# Protein content of young human nucleus pulposus explant after ex vivo culture

Nucleus pulposus, the gel-like core of the intervertebral disc, was obtained at spine surgery from a young patient with adolescent idiopathic scoliosis. The tissue was cultured ex vivo in low oxygen for 7 days in medium containing heavy-isotope arginine and lysine, which marks newly synthesised proteins. The counts here include both pre-existing and newly made proteins, so they largely reflect the tissue's accumulated matrix.

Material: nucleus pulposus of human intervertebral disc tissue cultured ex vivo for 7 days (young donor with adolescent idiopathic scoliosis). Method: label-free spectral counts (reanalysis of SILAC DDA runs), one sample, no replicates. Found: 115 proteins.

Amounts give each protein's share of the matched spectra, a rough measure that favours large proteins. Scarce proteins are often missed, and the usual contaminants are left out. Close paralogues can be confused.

| Rank | Gene | Protein | Share (%) |
| --- | --- | --- | --- |
| 1 | COL6A3 | Collagen alpha-3(VI) chain | 8.4 |
| 2 | FN1 | Fibronectin | 6.6 |
| 3 | PRELP | Prolargin | 6.1 |
| 4 | COL6A1 | Collagen alpha-1(VI) chain | 4.1 |
| 5 | BGN | Biglycan | 4 |
| 6 | FMOD | Fibromodulin | 3.4 |
| 7 | COL6A2 | Collagen alpha-2(VI) chain | 3.1 |
| 8 | ACAN | Aggrecan core protein | 2.7 |
| 9 | HSPG2 | Basement membrane-specific heparan sulfate proteoglycan core protein | 2.3 |
| 10 | A2M | Alpha-2-macroglobulin | 1.9 |
| 11 | DCN | Decorin | 1.8 |
| 12 | OGN | Mimecan | 1.8 |
| 13 | LUM | Lumican | 1.7 |
| 14 | COL2A1 | Collagen alpha-1(II) chain | 1.7 |
| 15 | CLU | Clusterin | 1.6 |
| 16 | VCAN | Versican core protein | 1.4 |
| 17 | ABI3BP | Target of Nesh-SH3 | 1.3 |
| 18 | PRG4 | Proteoglycan 4 | 1.2 |
| 19 | HAPLN1 | Hyaluronan and proteoglycan link protein 1 | 1.2 |
| 20 | CILP2 | Cartilage intermediate layer protein 2 | 1.1 |
| 21 | COMP | Cartilage oligomeric matrix protein | 1.1 |
| 22 | THBS1 | Thrombospondin-1 | 1.1 |
| 23 | CHAD | Chondroadherin | 1 |
| 24 | HTRA1 | Serine protease HTRA1 | 1 |
| 25 | CILP | Cartilage intermediate layer protein 1 | 0.96 |
| 26 | VIM | Vimentin | 0.91 |
| 27 | KRT19 | Keratin, type I cytoskeletal 19 | 0.91 |
| 28 | TGFBI | Transforming growth factor-beta-induced protein ig-h3 | 0.91 |
| 29 | MFGE8 | Lactadherin | 0.91 |
| 30 | KRT8 | Keratin, type II cytoskeletal 8 | 0.75 |
| 31 | ANXA2 | Annexin A2 | 0.7 |
| 32 | SRPX2 | Sushi repeat-containing protein SRPX2 | 0.59 |
| 33 | CLEC11A | C-type lectin domain family 11 member A | 0.59 |
| 34 | CNMD | Leukocyte cell-derived chemotaxin 1 | 0.59 |
| 35 | ASPN | Asporin | 0.54 |
| 36 | ANXA5 | Annexin A5 | 0.54 |
| 37 | SERPINE2 | Glia-derived nexin | 0.54 |
| 38 | QSOX1 | Sulfhydryl oxidase 1 | 0.54 |
| 39 | FBN1 | Fibrillin-1 | 0.54 |
| 40 | PKM | Pyruvate kinase PKM | 0.54 |
| 41 | MATN4 | Matrilin-4 | 0.48 |
| 42 | ANXA1 | Annexin A1 | 0.48 |
| 43 | COL11A2 | Collagen alpha-2(XI) chain | 0.48 |
| 44 | COL1A1 | Collagen alpha-1(I) chain | 0.48 |
| 45 | COL11A1 | Collagen alpha-1(XI) chain | 0.48 |
| 46 | LDHA | L-lactate dehydrogenase A chain | 0.43 |
| 47 | CHRDL2 | Chordin-like protein 2 | 0.43 |
| 48 | PRDX1 | Peroxiredoxin-1 | 0.43 |
| 49 | EDIL3 | EGF-like repeat and discoidin I-like domain-containing protein 3 | 0.43 |
| 50 | HBA1 | Hemoglobin subunit alpha | 0.43 |
| 51 | FNDC1 | Fibronectin type III domain-containing protein 1 | 0.43 |
| 52 | TNC | Tenascin | 0.37 |
| 53 | OMD | Osteomodulin | 0.37 |
| 54 | HBB | Hemoglobin subunit beta | 0.37 |
| 55 | ENO1 | Alpha-enolase | 0.37 |
| 56 | CD109 | CD109 antigen | 0.37 |
| 57 | SEMA3C | Semaphorin-3C | 0.37 |
| 58 | PLOD1 | Procollagen-lysine,2-oxoglutarate 5-dioxygenase 1 | 0.32 |
| 59 | HSPA1A | Heat shock 70 kDa protein 1A | 0.32 |
| 60 | MFAP4 | Microfibril-associated glycoprotein 4 | 0.27 |
| 61 | ITIH2 | Inter-alpha-trypsin inhibitor heavy chain H2 | 0.27 |
| 62 | PGK1 | Phosphoglycerate kinase 1 | 0.27 |
| 63 | TIMP3 | Metalloproteinase inhibitor 3 | 0.27 |
| 64 | EEF1A1 | Elongation factor 1-alpha 1 | 0.27 |
| 65 | COL9A1 | Collagen alpha-1(IX) chain | 0.27 |
| 66 | SPARC | SPARC | 0.27 |
| 67 | SERPINA1 | Alpha-1-antitrypsin | 0.27 |
| 68 | HGFAC | Hepatocyte growth factor activator serine protease | 0.21 |
| 69 | MELTF | Melanotransferrin | 0.21 |
| 70 | ECM2 | Extracellular matrix protein 2 | 0.21 |
| 71 | LGALS3 | Galectin-3 | 0.21 |
| 72 | CHST6 | Carbohydrate sulfotransferase 6 | 0.21 |
| 73 | IQGAP1 | Ras GTPase-activating-like protein IQGAP1 | 0.21 |
| 74 | S100A4 | Protein S100-A4 | 0.21 |
| 75 | TUBB4A | Tubulin beta-4A chain | 0.21 |
| 76 | RCN3 | Reticulocalbin-3 | 0.21 |
| 77 | DPT | Dermatopontin | 0.21 |
| 78 | FGFBP2 | Fibroblast growth factor-binding protein 2 | 0.21 |
| 79 | CLEC3B | Tetranectin | 0.21 |
| 80 | GAPDH | Glyceraldehyde-3-phosphate dehydrogenase | 0.21 |
| 81 | ANXA4 | Annexin A4 | 0.21 |
| 82 | FBLN1 | Fibulin-1 | 0.21 |
| 83 | ANGPTL2 | Angiopoietin-related protein 2 | 0.21 |
| 84 | PCOLCE2 | Procollagen C-endopeptidase enhancer 2 | 0.21 |
| 85 | ACTB | Actin, cytoplasmic 1 | 0.21 |
| 86 | TPI1 | Triosephosphate isomerase | 0.21 |
| 87 | CP | Ceruloplasmin | 0.21 |
| 88 | F5 | Coagulation factor V | 0.21 |
| 89 | LOX | Protein-lysine 6-oxidase | 0.16 |
| 90 | COL8A1 | Collagen alpha-1(VIII) chain | 0.16 |
| 91 | COL14A1 | Collagen alpha-1(XIV) chain | 0.16 |
| 92 | ALB | Albumin | 0.16 |
| 93 | C4B | Complement C4-B | 0.16 |
| 94 | HSP90AA1 | Heat shock protein HSP 90-alpha | 0.16 |
| 95 | S100B | Protein S100-B | 0.16 |
| 96 | CHADL | Chondroadherin-like protein | 0.16 |
| 97 | MIA | Melanoma-derived growth regulatory protein | 0.16 |
| 98 | ACTN1 | Alpha-actinin-1 | 0.16 |
| 99 | UGP2 | UTP--glucose-1-phosphate uridylyltransferase | 0.16 |
| 100 | SEMA3E | Semaphorin-3E | 0.16 |
| 101 | ITIH6 | Inter-alpha-trypsin inhibitor heavy chain H6 | 0.16 |
| 102 | RNASE4 | Ribonuclease 4 | 0.16 |
| 103 | SERPINA7 | Thyroxine-binding globulin | 0.16 |
| 104 | EMILIN1 | EMILIN-1 | 0.16 |
| 105 | EHD2 | EH domain-containing protein 2 | 0.16 |
| 106 | MSN | Moesin | 0.16 |
| 107 | SOD3 | Extracellular superoxide dismutase [Cu-Zn] | 0.16 |
| 108 | TUBA1B | Tubulin alpha-1B chain | 0.16 |
| 109 | TIMP1 | Metalloproteinase inhibitor 1 | 0.16 |
| 110 | MXRA5 | Matrix-remodeling-associated protein 5 | 0.16 |
| 111 | PPIA | Peptidyl-prolyl cis-trans isomerase A | 0.16 |
| 112 | CLEC3A | C-type lectin domain family 3 member A | 0.16 |
| 113 | TNFRSF11B | Tumor necrosis factor receptor superfamily member 11B | 0.16 |
| 114 | EMILIN3 | EMILIN-3 | 0.16 |
| 115 | COL3A1 | Collagen alpha-1(III) chain | 0.16 |

Matrix proteins lead the list, including type VI collagen, fibronectin, prolargin, aggrecan, type II collagen and lubricin (PRG4). Keratins 8 and 19 and chondromodulin (CNMD) are recognised markers of nucleus pulposus cells of notochordal lineage. Alpha-2-macroglobulin may partly derive from serum in the culture medium or from blood rather than from disc cells.